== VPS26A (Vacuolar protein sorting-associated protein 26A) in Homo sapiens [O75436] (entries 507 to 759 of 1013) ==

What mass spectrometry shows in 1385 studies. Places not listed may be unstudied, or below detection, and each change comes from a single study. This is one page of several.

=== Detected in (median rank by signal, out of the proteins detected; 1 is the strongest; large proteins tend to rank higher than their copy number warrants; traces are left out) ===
primary hepatocytes [rank 1400 of 5400 (2 studies, 1300 to 1600)]
induced pluripotent stem cells [rank 1700 of 7300 (17 studies, middle half 1500 to 2300)]
CD4+ CAR-T cells [rank 1400 of 5100 (1 study)]
HUVEC-CS cells [rank 1500 of 5900 (1 study)]
iPSC-derived cardiac cells [rank 1600 of 6800 (1 study)]
brain [rank 1400 of 4700 (5 studies, 520 to 1700)]
OMM2.5 cells [rank 1200 of 3400 (1 study)]
colorectal tumor [rank 1300 of 4000 (5 studies, 860 to 2200)]
ML-2 cells [rank 1500 of 5800 (1 study)]
double-positive cells [rank 1500 of 5800 (1 study)]
WPMY-1 cells [rank 1100 of 3100 (1 study)]
jejunal enterocytes [rank 1600 of 6200 (1 study)]
liver spheroids [rank 1500 of 5900 (1 study)]
hTERT-BJ-5ta fibroblasts [rank 970 of 2300 (1 study)]
luminal progenitor cells [rank 1500 of 5800 (1 study)]
differentiated neural progenitor cells [rank 1500 of 5900 (1 study)]
MKL-1 cells (Homo sapiens with Merkel cell polyomavirus) [rank 1300 of 3900 (1 study)]
cancer cell lines [rank 1700 of 6900 (2 studies, 830 to 2500)]
placenta [rank 800 of 1600 (3 studies, 750 to 970)]
jejunal mucosa [rank 1600 of 6400 (1 study)]
oral squamous cell carcinoma [rank 1400 of 4600 (1 study)]
JSQ-3 cells [rank 1200 of 3300 (1 study)]
RS4;11 cells [rank 1500 of 5800 (1 study)]
SUIT-2.028 cells [rank 850 of 1700 (1 study)]
C-28/I2 cells [rank 1300 of 3800 (1 study)]
endometrial stromal cells [rank 730 of 1300 (1 study)]
SK-MEL-239 cells [rank 1400 of 4700 (1 study)]
cerebral organoids [rank 1600 of 5700 (8 studies, middle half 770 to 2000)]
pancreatic tumor stroma [rank 900 of 1900 (1 study)]
colon [rank 1400 of 4400 (7 studies, 780 to 2800)]
colon submucosa/wall [rank 1100 of 3000 (1 study)]
Ishikawa cells [rank 1500 of 5400 (2 studies, 1400 to 1600)]
testis [rank 1600 of 5700 (1 study)]
tear fluid [rank 1100 of 2700 (6 studies, 910 to 1300)]
U937 cells [rank 1500 of 5400 (6 studies, 1000 to 2600)]
LM2 cells [rank 1800 of 7400 (1 study)]
skin tumor [rank 1700 of 6500 (1 study)]
HLE-B3 cells [rank 1400 of 4600 (1 study)]
NB4 cells [rank 1500 of 4900 (2 studies, 1200 to 1700)]
thrombus [rank 1000 of 2300 (1 study)]
NCH82 cells [rank 1100 of 2600 (1 study)]
SUIT-2 cells [rank 1000 of 2300 (2 studies, 970 to 1000)]
OCI-AML5 cells [rank 1600 of 5900 (1 study)]
THP-1 macrophages (Homo sapiens with Vaccinia virus) [rank 1800 of 7200 (1 study)]
lung alveoli [rank 860 of 1700 (1 study)]
imBMEP-A cells [rank 1200 of 3500 (1 study)]
UT-7 cells [rank 1600 of 5900 (1 study)]
COR-L24 cells [rank 1900 of 8500 (1 study)]
MKN cells [rank 990 of 2200 (1 study)]
semen [rank 890 of 1800 (1 study)]
bone marrow stromal stem cells [rank 1300 of 3700 (1 study)]
bronchoalveolar lavage fluid [rank 940 of 2000 (3 studies, 480 to 2000)]
brain organoids (Homo sapiens with Oropouche virus) [rank 1500 of 5200 (1 study)]
HFF-1 cells (Homo sapiens with Monkeypox virus) [rank 1200 of 3000 (1 study)]
SK-HEP-1 cells [rank 1300 of 3600 (1 study)]
gastric tumor tissue [rank 810 of 1500 (1 study)]
RPMI-8226 cells [rank 1700 of 6200 (2 studies, 610 to 2700)]
pancreatic islets [rank 1400 of 4700 (3 studies, 1000 to 2100)]
PL-21 cells [rank 1600 of 5700 (1 study)]
SK-N-SH cells (Homo sapiens with Severe acute respiratory syndrome coronavirus 2) [rank 1400 of 4600 (1 study)]
HFFF2 cells (Homo sapiens with Human betaherpesvirus 5) [rank 1800 of 6800 (1 study)]
HCC1937 cells [rank 1400 of 4100 (1 study)]
monocyte-derived dendritic cells [rank 980 of 2100 (1 study)]
myoblasts (Homo sapiens with Zika virus) [rank 1200 of 3300 (1 study)]
mitral valve [rank 1200 of 3000 (1 study)]
esophagus [rank 1100 of 2800 (6 studies, 520 to 1300)]
pancreatic ductal adenocarcinoma xenograft (Homo sapiens with Mus musculus) [rank 1100 of 2800 (1 study)]
WaGa cells (Homo sapiens with Merkel cell polyomavirus) [rank 1400 of 4200 (1 study)]
SET-2 cells [rank 1600 of 5900 (1 study)]
HFF cells infected with parasites (Toxoplasma gondii with Homo sapiens) [rank 1400 of 4000 (1 study)]
DKFZ-BT66 cells [rank 1600 of 5700 (1 study)]
iris [rank 1100 of 2800 (1 study)]
intestine [rank 1100 of 2600 (1 study)]
right atrial appendage [rank 1400 of 3900 (1 study)]
skeletal muscle [rank 1200 of 3200 (7 studies, 630 to 3000)]
left ventricle [rank 1500 of 4700 (4 studies, 1400 to 1800)]
frontal cortex [rank 1300 of 3900 (4 studies, 670 to 1600)]
RT-112 cells [rank 1100 of 2600 (2 studies)]
GSC456 glioblastoma stem cells [rank 1800 of 7000 (1 study)]
lung [rank 1300 of 3400 (9 studies, middle half 910 to 1500)]
iPSC-derived midbrain progenitor cells [rank 1800 of 6700 (1 study)]
HPAC cells [rank 1100 of 2400 (3 studies, 990 to 1400)]
interventricular septum [rank 1600 of 5400 (1 study)]
pelvis bone marrow [rank 1600 of 5500 (1 study)]
Ramos cells [rank 1500 of 4500 (5 studies, 870 to 1900)]
CD4+CCR6+ T cells [rank 1500 of 5000 (1 study)]
pericytes (Homo sapiens with Human immunodeficiency virus 1 with Severe acute respiratory syndrome coronavirus 2) [rank 1800 of 6500 (1 study)]
fibroblasts [rank 1700 of 5700 (6 studies, 610 to 1900)]
ABC-1 cells [rank 1300 of 3300 (1 study)]
iPSC-derived cardiomyocytes [rank 1500 of 4600 (8 studies, middle half 1400 to 1900)]
A549 cells (Homo sapiens with Human adenovirus C serotype 5) [rank 1700 of 5600 (1 study)]
T cells [rank 1400 of 3700 (7 studies, 820 to 1600)]
amnion [rank 1000 of 2100 (1 study)]
dermal interstitial fluid [rank 800 of 1300 (1 study)]
hematopoietic stem cells [rank 1300 of 3500 (1 study)]
left ventricle myocardium [rank 1200 of 2700 (2 studies, 860 to 1500)]
MUTZ-3 cells [rank 1400 of 4200 (1 study)]
SK-BR-3 cells [rank 1700 of 5600 (3 studies, 1100 to 1700)]
meningioma [rank 1000 of 2100 (1 study)]
Jurkat cells [rank 1800 of 6300 (16 studies, middle half 1300 to 2000)]
fibroblasts (Homo sapiens with Murine respirovirus) [rank 1900 of 7300 (1 study)]
1BR3-hTERT cells [rank 1900 of 7400 (1 study)]
proximal tubular epithelial cells [rank 1800 of 6400 (1 study)]
SIG-M5 cells [rank 1700 of 5800 (1 study)]
RKO cells [rank 1600 of 5200 (9 studies, middle half 1500 to 1800)]
SCC-25 cells [rank 1300 of 3300 (1 study)]
mature scar [rank 860 of 1400 (1 study)]
cortical plate [rank 1200 of 2600 (1 study)]
MEG-01 cells [rank 2000 of 7300 (2 studies, 1300 to 2600)]
SK-N-BE(2)-C cells [rank 1600 of 4700 (1 study)]
soleus muscle [rank 1600 of 4700 (2 studies, 1200 to 1900)]
Huh7 cells (Homo sapiens with MERS coronavirus) [rank 1900 of 6900 (1 study)]
BeWo b30 cells [rank 1500 of 4000 (1 study)]
NLF cells [rank 1400 of 3600 (1 study)]
myotubes [rank 1200 of 2500 (3 studies, 820 to 1400)]
myocardium [rank 1200 of 2800 (1 study)]
Patu-T cells [rank 1200 of 2800 (1 study)]
786-O cells [rank 1000 of 1900 (2 studies, 970 to 1000)]
CFPAC-1 cells [rank 1100 of 2200 (2 studies, 1000 to 1100)]
cortical organoids [rank 1600 of 4900 (4 studies, 850 to 2100)]
menstrual blood-derived mesenchymal stem cells [rank 830 of 1300 (1 study)]
pericytes (Homo sapiens with Severe acute respiratory syndrome coronavirus 2) [rank 1900 of 6500 (1 study)]
ACH-3P cells [rank 1200 of 2600 (1 study)]
OCI-AML2 cells [rank 1700 of 5200 (2 studies, 1500 to 1900)]
seminal vesicle [rank 1000 of 1800 (1 study)]
LN-18 cells [rank 1100 of 2300 (1 study)]
left atrium [rank 1700 of 5300 (1 study)]
drain fluid [rank 900 of 1500 (1 study)]
placental villi (Homo sapiens with Zika virus) [rank 1300 of 3200 (1 study)]
liver [rank 1600 of 4700 (20 studies, middle half 1400 to 2100)]
motor cortex [rank 1300 of 3000 (1 study)]
H4 cells [rank 1700 of 5100 (1 study)]
Mast97 cells [rank 2200 of 8700 (1 study)]
UM-UC-3 cells [rank 1500 of 4100 (2 studies, 1200 to 1900)]
Caki-2 cells [rank 1400 of 3300 (1 study)]
neurons [rank 1800 of 5800 (1 study)]
thyroid [rank 1100 of 2100 (2 studies, 910 to 1300)]
nasal epithelium ALI culture (Homo sapiens with Severe acute respiratory syndrome coronavirus 2) [rank 1600 of 4300 (1 study)]
NUGC cells [rank 1100 of 2200 (1 study)]
pancreatic cancer cells [rank 1900 of 6300 (3 studies, 490 to 2100)]
temporal lobe [rank 1500 of 3800 (1 study)]
D283 Med cells [rank 2300 of 9600 (1 study)]
SKM-1 cells [rank 1900 of 6000 (1 study)]
HCT-15 cells [rank 1800 of 5900 (2 studies, 560 to 3100)]
PLB-985 cells [rank 1900 of 5900 (1 study)]
skeletal muscle fibers [rank 1200 of 2400 (4 studies, 640 to 2100)]
kidney organoids [rank 1500 of 3800 (2 studies, 1100 to 1900)]
U1 cells (Homo sapiens with Human immunodeficiency virus 1) [rank 1900 of 6400 (1 study)]
liver microtissues [rank 880 of 1300 (1 study)]
hepatocyte-like cells [rank 1400 of 3300 (1 study)]
ileum [rank 1400 of 3500 (1 study)]
tubulointerstitium [rank 870 of 1300 (1 study)]
ME-1 cells [rank 1900 of 5800 (1 study)]
HFFF2 cells [rank 2000 of 6700 (1 study)]
OCI-AML3 cells [rank 1600 of 4300 (3 studies, 850 to 1600)]
foreskin fibroblasts [rank 1300 of 3000 (3 studies, 1200 to 1400)]
ocular surface [rank 980 of 1600 (1 study)]
nasal epithelium ALI culture [rank 1600 of 4300 (1 study)]
gingiva [rank 940 of 1400 (1 study)]
UPMD2 cells [rank 1400 of 3200 (1 study)]
SU.86.86 cells [rank 2200 of 7900 (1 study)]
LGG275 astrocytoma cells [rank 1800 of 5300 (1 study)]
Huh7 cells (Homo sapiens with SARS coronavirus) [rank 2000 of 6500 (1 study)]
HFE cells [rank 1000 of 1700 (1 study)]
amniotic fluid cells [rank 1200 of 2200 (2 studies, 1100 to 1200)]
OCI-Ly1 cells [rank 2200 of 7900 (1 study)]
NT2-D1 cells [rank 1700 of 4800 (1 study)]
SEM cells [rank 2300 of 8100 (1 study)]
VM-Cub-1 cells [rank 1200 of 2400 (1 study)]
induced hepatocytes [rank 1900 of 5900 (1 study)]
HSB-2 cells [rank 1400 of 3300 (1 study)]
lymph node [rank 1100 of 2000 (1 study)]
astrocytes (Homo sapiens with Severe acute respiratory syndrome coronavirus 2) [rank 1900 of 5600 (1 study)]
H226 cells [rank 1400 of 3100 (1 study)]
WM239A cells [rank 2100 of 7200 (1 study)]
AMO-1 cells [rank 1800 of 5300 (1 study)]
NCM460 cells [rank 930 of 1300 (1 study)]
hepatic progenitor cells [rank 1500 of 3400 (1 study)]
SD-1 cells [rank 1900 of 5700 (1 study)]
pluripotent stem cell-derived neurons [rank 1600 of 4100 (1 study)]
MAST109 cells [rank 2400 of 8700 (1 study)]
2102Ep cells [rank 1400 of 3200 (1 study)]
epithelial cells [rank 1400 of 2900 (1 study)]
Huh7 xenograft tumor (Homo sapiens with Mus musculus) [rank 1700 of 4400 (1 study)]
placental villi [rank 1500 of 3200 (1 study)]
KG-1 cells [rank 2000 of 6000 (1 study)]
C3A cells [rank 1500 of 3400 (1 study)]
pancreatic ductal adenocarcinoma cells [rank 980 of 1400 (1 study)]
AC16 cells (Homo sapiens with Severe acute respiratory syndrome coronavirus 2) [rank 1700 of 4400 (1 study)]
PeTa cells [rank 1600 of 3700 (1 study)]
OV231 cells [rank 2200 of 7200 (1 study)]
MDA-MB-435 cells [rank 1200 of 2000 (1 study)]
stem cell-derived islets [rank 1800 of 4700 (1 study)]
Huh-7 Lunet cells [rank 1300 of 2700 (1 study)]
dorsolateral prefrontal cortex [rank 1400 of 2800 (1 study)]
SaOS-2 cells [rank 1900 of 5400 (2 studies, 1400 to 2400)]
LOUCY cells [rank 1600 of 3600 (1 study)]
astrocytes (Homo sapiens with Human immunodeficiency virus 1 with Severe acute respiratory syndrome coronavirus 2) [rank 2000 of 5600 (1 study)]
LNCaP AI cells [rank 2200 of 6700 (1 study)]
Expi293F cells [rank 1500 of 3400 (1 study)]
decidua [rank 1200 of 1900 (1 study)]
infrarenal aorta [rank 1300 of 2300 (1 study)]
amygdala [rank 1100 of 1700 (1 study)]
triple-negative breast cancer cells [rank 1300 of 2300 (1 study)]
DAOY cells [rank 2100 of 5900 (2 studies, 1400 to 2700)]
Ewing sarcoma cells [rank 2300 of 7300 (1 study)]
paraganglioma [rank 1600 of 3500 (1 study)]
BJ fibroblasts [rank 1300 of 2500 (1 study)]
SK-N-BE(2) cells (Homo sapiens with Human alphaherpesvirus 3) [rank 2000 of 5600 (1 study)]
low-grade serous ovarian carcinoma cell lines [rank 2000 of 5500 (1 study)]
urothelial cells [rank 2400 of 7500 (1 study)]
ERα-CALUX cells [rank 1900 of 4700 (1 study)]
HCA2 fibroblasts [rank 1200 of 2000 (1 study)]
SK-N-SH cells (Homo sapiens with Japanese encephalitis virus) [rank 1500 of 3200 (1 study)]
KARPAS-45 cells [rank 1600 of 3400 (1 study)]
premotor cortex [rank 1700 of 3700 (1 study)]
right atrium [rank 2000 of 5200 (2 studies, 1900 to 2100)]
bile duct [rank 1900 of 4600 (1 study)]
urothelial cells (Homo sapiens with BK polyomavirus) [rank 2400 of 7500 (1 study)]
ovarian clear cell carcinoma cells [rank 2200 of 6100 (1 study)]
HepaRG cells [rank 1300 of 2200 (3 studies, 1200 to 1500)]
ascending colon [rank 1300 of 2300 (1 study)]
exocrine pancreas parenchyma [rank 1400 of 2500 (1 study)]
hepatocyte spheroids [rank 1600 of 3200 (3 studies, 1000 to 1800)]
HEL92.1.7 cells [rank 2100 of 5800 (1 study)]
pancreatic neuroendocrine neoplasm [rank 2400 of 7000 (1 study)]
ReN-derived astrocytes [rank 1400 of 2300 (1 study)]
H1975 cells [rank 1600 of 3000 (1 study)]
SUP-T1 cells [rank 1500 of 2700 (2 studies, 1200 to 1800)]
LN-229 cells [rank 1500 of 2900 (1 study)]
lymphoblastoid cells [rank 1700 of 3600 (2 studies)]
induced regulatory T cells [rank 1700 of 3500 (1 study)]
C1R cells [rank 1400 of 2200 (1 study)]
451Lu cells [rank 1800 of 4000 (1 study)]
high-grade glioma [rank 2000 of 4600 (1 study)]
breast cell lines [rank 1400 of 2300 (1 study)]
CCRF-CEM cells [rank 1800 of 3600 (1 study)]
bone marrow leukemic blasts [rank 1400 of 2200 (1 study)]
right ventricle myocardium [rank 1500 of 2600 (1 study)]
craniopharyngioma [rank 1800 of 3600 (1 study)]
activated CD4+ T cells [rank 1700 of 3400 (1 study)]
SK-N-SH cells (Homo sapiens with West Nile virus) [rank 1700 of 3200 (1 study)]
KCNR cells [rank 2800 of 8700 (1 study)]
SK-N-BE(2) cells [rank 2500 of 6600 (2 studies, 2100 to 2800)]
hepatocytes [rank 1900 of 4100 (7 studies, 1500 to 3200)]
iPS cells [rank 1900 of 3800 (4 studies, 930 to 2200)]
BT12 cells [rank 1500 of 2400 (1 study)]
muscle-tendon tissue [rank 1700 of 3000 (1 study)]
iPSC-derived neural cells [rank 2800 of 8300 (1 study)]
neural stem cell spheroids [rank 1600 of 2600 (1 study)]
MOLT-16 cells [rank 1800 of 3400 (1 study)]
pancreatic stroma [rank 1400 of 2000 (1 study)]
HSC-6 cells [rank 1800 of 3200 (1 study)]